Mus musculus Xpnpep3, Xaa-Pro aminopeptidase 3

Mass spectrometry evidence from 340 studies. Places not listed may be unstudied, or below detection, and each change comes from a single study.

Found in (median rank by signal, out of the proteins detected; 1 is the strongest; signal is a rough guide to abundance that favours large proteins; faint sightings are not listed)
• hepatoma cells | #1400 of 8600 (1 study)
• type II pneumocytes | #710 of 1600 (1 study)
• blood myeloid cells | #1500 of 6000 (1 study)
• hepatocytes | #1400 of 4900 (4 studies, 370 to 2200)
• cardiomyocytes | #1600 of 5800 (2 studies, 1400 to 1800)
• adipose tissue | #1800 of 6500 (1 study)
• colon | #2300 of 9400 (2 studies, 85 to 4500)
• glomerulus | #2100 of 7200 (2 studies, 1900 to 2300)
• sperm | #1600 of 4200 (3 studies, 940 to 1800)
• brown adipose tissue | #1800 of 4700 (7 studies, 1200 to 2500)
• kidney tubules | #2100 of 6100 (2 studies, 1900 to 2200)
• visceral adipose tissue | #2500 of 8700 (1 study)
• subcutaneous adipose tissue | #2500 of 8700 (1 study)
• mIMCD-3 cells | #2000 of 5100 (2 studies, 1900 to 2100)
• right atrium | #2100 of 5500 (2 studies, 1400 to 2900)
• immortalized macrophages | #2000 of 4900 (1 study)
• Y1 cells | #1700 of 3400 (1 study)
• left atrium | #2100 of 5300 (2 studies, 1400 to 2800)
• liver | #2100 of 5200 (64 studies, middle half 1800 to 2500)
• lung fibroblasts | #2500 of 7100 (1 study)
• left ventricle | #2100 of 4900 (4 studies, 1400 to 2500)
• KPK cells | #1800 of 3700 (1 study)
• spermatocytes | #2600 of 7000 (1 study)
• round spermatids | #2400 of 6100 (2 studies, 2000 to 2900)
• right ventricle | #2200 of 4900 (3 studies, 1500 to 2600)
• T cells | #2500 of 6100 (1 study)
• astrocytes | #2700 of 6800 (2 studies, 2400 to 3100)
• MEF cells | #2400 of 5100 (1 study)
• testis | #2800 of 6600 (6 studies, 1500 to 3800)
• Hepa 1-6 cells | #2700 of 6100 (2 studies, 2300 to 3000)
• dorsal root ganglion | #3200 of 8800 (2 studies, 3000 to 3400)
• bone marrow-derived macrophages | #2900 of 7200 (2 studies, 1700 to 4100)
• NCU10K cells | #2100 of 3600 (1 study)
• primary hepatocytes | #2400 of 4900 (2 studies, 1800 to 3100)
• Neuro-2a cells | #3000 of 7200 (2 studies)
• quadriceps muscle | #2200 of 4000 (1 study)
• gonadal white adipocytes | #3100 of 7600 (1 study)
• IMG microglial cells | #3100 of 7700 (2 studies, 2600 to 3600)
• KP-1 cells | #2100 of 3600 (1 study)
• C2C12 cells | #2800 of 6100 (2 studies, 2400 to 3200)
• sciatic nerve | #3000 of 7000 (3 studies, 2700 to 4400)
• heart left ventricle | #2600 of 5000 (3 studies, 2100 to 3500)
• spermatogonia | #2800 of 5900 (2 studies, 2700 to 2900)
• immortalized bone marrow-derived macrophages | #2800 of 5700 (2 studies, 2700 to 2800)
• iKras PDAC cells | #2600 of 5100 (1 study)
• kidney medullary cells | #2400 of 4200 (1 study)
• hypothalamus | #3000 of 6700 (4 studies, 1800 to 4000)
• naive CD4+ T cells | #2400 of 4200 (2 studies, 2100 to 2700)
• colon epithelium (Mus musculus with Citrobacter rodentium) | #3000 of 6300 (1 study)
• naive CD8+ T cells | #2400 of 4300 (1 study)
• kidney | #2900 of 5900 (16 studies, middle half 2400 to 3300)
• B16-F10 cells | #3200 of 7400 (1 study)
• C2C12 myotubes | #2800 of 5400 (2 studies, 2600 to 2900)
• cortical cultures | #2500 of 4200 (1 study)
• skeletal muscle | #3000 of 6200 (2 studies, 2600 to 3300)
• Th17 cells | #3000 of 6000 (1 study)
• blastocyst | #2700 of 5100 (2 studies, 2600 to 2800)
• cortical cultures (Mus musculus with Human alphaherpesvirus 1) | #2500 of 4100 (1 study)
• J774A.1 cells | #3000 of 5900 (1 study)
• fibroblasts | #3100 of 6400 (2 studies, 2600 to 3700)
• retinal progenitor cells | #2700 of 4700 (1 study)
• LM3 cells | #3000 of 5800 (1 study)
• spinal cord stem cell cultures | #3500 of 7700 (1 study)
• RAW264.7 cells | #3000 of 5700 (2 studies, 2900 to 3200)
• B cells | #3300 of 6800 (2 studies, 3100 to 3500)
• prefrontal cortex | #3200 of 6300 (2 studies, 2300 to 4100)
• cerebral cortex | #3300 of 6700 (4 studies, 2600 to 4700)
• heart | #2800 of 4900 (11 studies, middle half 2200 to 3300)
• pancreatic islets | #3400 of 7200 (4 studies, 2700 to 3600)
• embryo head | #3500 of 7400 (1 study)
• pluripotent stem cells | #3400 of 7000 (1 study)
• NIH-3T3 cells | #3400 of 6800 (3 studies, 2900 to 4700)
• primary myoblasts | #2900 of 5000 (2 studies, 2500 to 3400)
• spleen B cells | #3200 of 5900 (2 studies, 3000 to 3300)
• forebrain | #3600 of 7600 (1 study)
• MH22a cells | #3300 of 6300 (1 study)
• pancreas | #3600 of 7400 (2 studies, 2800 to 4500)
• epididymal white adipose tissue | #3100 of 5500 (4 studies, 2900 to 4100)
• LLC cells | #3100 of 5500 (1 study)
• CD8+ T cells | #3600 of 7100 (7 studies, 2900 to 4300)
• thalamus | #4000 of 8800 (1 study)
• activated B cells | #3800 of 7800 (2 studies, 3700 to 3900)
• thoracic aorta | #3800 of 7900 (1 study)
• brain endothelial cells | #3200 of 5500 (3 studies, 2000 to 3400)
• nucleus accumbens | #3200 of 5400 (1 study)
• soleus muscle | #2900 of 4600 (2 studies, 2700 to 3200)
• microglia | #3400 of 6300 (7 studies, 2500 to 4900)
• MIN6 cells | #4000 of 8300 (1 study)
• somites | #3800 of 7500 (1 study)
• kidney glomerulus | #4100 of 8800 (1 study)
• bone marrow inflammatory monocytes | #3600 of 6700 (1 study)
• macrophages | #3300 of 5500 (2 studies, 2900 to 3600)
• lung adenocarcinoma cells | #3300 of 5500 (1 study)
• NSC-34 cells | #3500 of 6300 (1 study)
• embryonic fibroblasts | #3700 of 6700 (13 studies, middle half 3500 to 4300)
• cardiac outflow tract | #3600 of 6200 (1 study)
• BMA3.1A7 cells | #3400 of 5500 (1 study)
• peritoneal macrophages | #3800 of 6800 (1 study)
• embryonic stem cells | #3500 of 5700 (16 studies, middle half 2800 to 3700)
• hippocampus | #3700 of 6400 (8 studies, middle half 3200 to 3900)
• anterior presomitic mesoderm | #4000 of 7500 (1 study)
• brain | #3900 of 6700 (15 studies, middle half 2900 to 4600)
• subcutaneous white adipose tissue | #3700 of 6100 (3 studies, 2600 to 3700)
• BV-2 cells | #3700 of 6200 (3 studies, 3400 to 3800)
• striatum | #3600 of 5700 (5 studies, 3100 to 5400)
• splenic red pulp macrophages | #3800 of 6400 (1 study)
• CD4+ T cells | #4100 of 7200 (4 studies, 3400 to 4600)
• ovary | #4000 of 6900 (2 studies, 3900 to 4100)
• CGR8 cells | #3700 of 6000 (1 study)
• paw skin | #4000 of 6900 (2 studies, 3800 to 4200)
• posterior presomitic mesoderm | #4200 of 7400 (1 study)
• gonadal adipose tissue | #3900 of 6400 (1 study)
• intestinal epithelial cells | #4200 of 7300 (1 study)
• jejunum | #4300 of 7600 (2 studies, 3100 to 5500)
• midbrain | #3500 of 5100 (1 study)
• pancreatic cancer organoids | #3500 of 5100 (1 study)
• colon epithelial cells | #4100 of 6800 (3 studies, 2700 to 4700)
• bEnd.3 cells | #3700 of 5600 (1 study)
• cortical neurons | #4000 of 6500 (4 studies, 2000 to 5000)
• pancreatic cancer cells | #4200 of 7100 (1 study)
• hippocampal neurons | #4300 of 7300 (2 studies, 4000 to 4600)
• lung | #4600 of 8200 (6 studies, 3700 to 6200)
• blood progenitor cells | #4600 of 8300 (1 study)
• Th2 cells | #4300 of 7200 (1 study)
• retina | #4500 of 7500 (2 studies, 3900 to 5100)
• MutuDC cells | #4200 of 6400 (1 study)
• stomach | #4700 of 8000 (2 studies, 4100 to 5200)
• spinal cord macrophages | #4800 of 8400 (1 study)
• thymus | #4700 of 7900 (2 studies, 4300 to 5100)
• small cell lung cancer cells | #4000 of 5700 (1 study)
• cytotoxic T cells | #4400 of 6800 (2 studies, 4300 to 4400)
• spleen | #4900 of 8300 (5 studies, 3400 to 5600)
• small intestine | #4400 of 6900 (1 study)
• cortex | #4400 of 6700 (1 study)
• primary neurons | #5200 of 9200 (1 study)
• hematopoietic progenitor cells | #4400 of 6600 (1 study)
• N9 microglia | #4300 of 6300 (1 study)
• mini-oocytes | #4200 of 6000 (1 study)
• cerebellum | #4400 of 6400 (2 studies, 4200 to 4600)
• lymph node T cells | #4700 of 7000 (1 study)
• liver sinusoidal endothelial cells | #4500 of 6500 (1 study)
• podocytes | #4900 of 7400 (1 study)
• intestine | #5400 of 8000 (1 study)
• glomeruli | #6400 of 9700 (1 study)

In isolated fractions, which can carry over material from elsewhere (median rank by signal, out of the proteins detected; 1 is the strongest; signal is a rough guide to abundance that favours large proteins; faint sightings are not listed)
• liver, membranes | #590 of 2400 (1 study)
• brown adipocytes, mitochondria | #780 of 3200 (1 study)
• brown adipose tissue, mitochondria | #1300 of 4300 (1 study)
• bone marrow, membranes | #2100 of 8900 (1 study)
• small intestinal epithelial cells, membranes | #1800 of 6400 (1 study)
• brain microvessels, microvascular fragments | #2300 of 9100 (1 study)

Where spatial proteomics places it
• mitochondrion | E14TG2a cells

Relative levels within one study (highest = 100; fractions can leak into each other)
• liver 100, kidney 84, brain 48
• blastocyst 100, morula 65, late 1-cell embryo 58, 8-cell embryo 56, down to MII oocytes 39
• BV-2 cells 100, microglia 42, cultured microglia 15
• liver 100, kidney 83, brain 41
• dorsal spinal cord 100, dorsal root ganglion 88, paw skin 45, sciatic nerve 41
• fractions of 4T1 cells: motile vesicles 100, blebbisomes 23, 2800 g pellet 21, large extracellular vesicles 3

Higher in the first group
• blastocyst vs full-grown oocyte — blastocysts from C57BL/6J female x PWK/PhJ male mice, cultured in vitro from 8-cell embryos vs full-grown oocytes of C57BL/6J female mice — 2.4-fold (n=2)
• Ant2 knockout vs wild type — CD8 T cells from spleen of mice — 1.6-fold (n=5)
• day 3 vs day 0 of reprogramming, wild-type — mouse embryonic fibroblasts and early iPSC colonies during reprogramming with Yamanaka factors — 1.9-fold (n=3)
• day 3 vs day 0 of reprogramming, CYLD-deficient — mouse embryonic fibroblasts and early iPSC colonies during reprogramming with Yamanaka factors — 1.9-fold (n=3)
• Clpp knockout plus Lonp1 knockdown vs control — immortalized mouse embryonic fibroblasts — quantified only in CLPP KO + LONP1 KD (n=3)
• Lonp1 siRNA knockdown vs non-targeting siRNA, both in Clpp knockout cells — immortalized mouse embryonic fibroblasts — quantified only in CLPP KO + LONP1 KD (n=3)
• epiblast-like stem cells (72 h) vs 2iL ground state — mouse E14Tg2a embryonic stem cells — quantified only in EpiLSC (n=3)
• 2iL to serum/LIF for 3 days vs 2iL — mouse E14Tg2a embryonic stem cells — quantified only in SL day 3 (n=3)
• COX10 knockout vs wild type — gastrocnemius muscle of adult male mice — 4-fold (n=3)
• 120 h vs 0 h — mouse embryonic stem cell-derived gastruloids — 1.7-fold (n=3)
• Ssbp1 knockout vs control — ultrapure mitochondria isolated from hearts of 17-week-old mice — 1.6-fold (n=5)
• 4 weeks vs 1 week of age — kidney of C57BL/6J mice — 1.7-fold (n=10)
• DEN-induced tumor vs saline-treated liver — mitochondria isolated from liver of adult C3H/HeJ mice — 1.5-fold (n=8)
• liver-specific Lonp1 knockout vs wild type — liver of mice — 1.7-fold (n=3)
• 24 h 2D culture of primary hepatocytes vs whole liver — primary hepatocytes isolated from liver of adult male C57BL/6NTac mice and 2D-cultured vs liver of adult male C57BL/6NTac mice — 4.6-fold (n=8)
• Ube2h conditional knockout (Vav1-Cre) vs wild type — sorted blood reticulocytes of mice — 1.4-fold (n=3)
• early pachytene vs zygotene spermatocytes — sorted male germ cells from mouse testis — 1.5-fold (n=3)
• cold (5 °C) vs thermoneutral (30 °C), 3 weeks — subcutaneous white adipose tissue of male C57BL/6J mice — 2.1-fold (n=5)

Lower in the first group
• LPS + IL-4 stimulation vs naive — primary B cells from mouse lymph nodes, activated in culture — 1.9-fold (n=3)
• anti-CD40 (40 h) vs naive — B cells purified from lymph nodes of adult C57BL/6 mice — 1.8-fold (n=3)
• anti-IgM (40 h) vs naive — B cells purified from lymph nodes of adult C57BL/6 mice — 2-fold (n=3)
• anti-IgM + anti-CD40 (40 h) vs naive — B cells purified from lymph nodes of adult C57BL/6 mice — 2-fold (n=3)
• anti-IgM + anti-CD40 + IL-4 (40 h) vs naive — B cells purified from lymph nodes of adult C57BL/6 mice — 1.7-fold (n=3)
• high-fat diet vs normal chow diet — interscapular brown adipose tissue of mice — 1.7-fold (n=4)
• CD3/CD28 stimulation for 48 h vs not stimulated, Foxk1 knockout — CD8+ T cells from wild-type mice — 1.9-fold (n=4)
• Usp30 knockout vs wild type, both restimulated with anti-CD3 for 4.5 h — in vitro activated cytotoxic T lymphocytes from mouse, maintained in IL-2 — 1.7-fold (n=4)
• medium from Atg7 knockout adipocytes vs medium from wild type adipocytes, both on high-fat diet — medium conditioned for 24 h by gonadal white adipose tissue adipocytes from high-fat-diet-fed mice — 1.7-fold (n=4)
• unilateral ureteral obstruction vs sham operation — kidney of adult mice — 2-fold (n=5)
• CCl4 vs olive oil control — liver of male C57BL/6 mice — 1.4-fold (n=3)
• advanced NASH (fibrotic) vs normal — liver of mice — 1.7-fold (n=8)
• hepatocyte-specific Atg7 knockout vs control — cytoplasmic fraction of livers from 3-month-old C57BL/6 mice — 1.7-fold
• hepatocyte Atg7 knockout with p62 S351A vs control — cytoplasmic fraction of livers from 3-month-old C57BL/6 mice — 1.5-fold
• IgE and IL-4 vs untreated — cultured primary mouse mast cells — 1.8-fold (n=4)
• postnatal day 10 vs day 5 — oocytes isolated from mouse ovaries — 1.7-fold (n=6)

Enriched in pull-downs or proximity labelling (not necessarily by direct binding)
• BIN1 isoform 1-TurboID vs cytosolic TurboID proximity labeling — streptavidin pull-downs of TurboID-biotinylated proteins from hippocampus-cortex of adult C57BL/6J mice expressing TurboID in neurons after 5 days of biotin in drinking water — 2.2-fold (n=9)
• PROX1 pull-down vs IgG control, with benzonase — benzonase-treated chromatin immunoprecipitates from formaldehyde-crosslinked liver of C57BL/6N mice — quantified only in PROX1 (n=4)
• PROX1 pull-down vs control IgG — anti-PROX1 and control IgG chromatin pull-downs from crosslinked nuclear extracts of liver of adult C57BL/6N mice — quantified only in PROX1 (n=4)
• BIN1 isoform 1-TurboID vs cytosolic TurboID proximity labeling — streptavidin pull-downs of TurboID-biotinylated proteins from mouse N2a neuroblastoma cells stably expressing TurboID, labelled with 50 µM biotin for 30 min — 14-fold (n=3)

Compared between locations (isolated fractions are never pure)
• MoVes vs large EVs — extracellular vesicles from mouse 4T1 breast cancer cells — 27-fold higher (n=3)
• kidney vs brain — Mus musculus — 1.7-fold higher (n=2)
• kidney vs brain — Mus musculus — 2-fold higher (n=2)
• kidney vs liver, ZT4 — Mus musculus nuclear extract — 1.7-fold lower (n=3)
• kidney vs liver, ZT7 — Mus musculus nuclear extract — 1.6-fold lower (n=3)
• liver vs brain — Mus musculus — 2.1-fold higher (n=2)
• liver vs brain — Mus musculus — 2.4-fold higher (n=2)
• lung vs liver, ZT7 — Mus musculus nuclear extract — 1.7-fold lower (n=3)
• right atrium vs right ventricle — heart tissue of mice — 1.7-fold lower (n=3)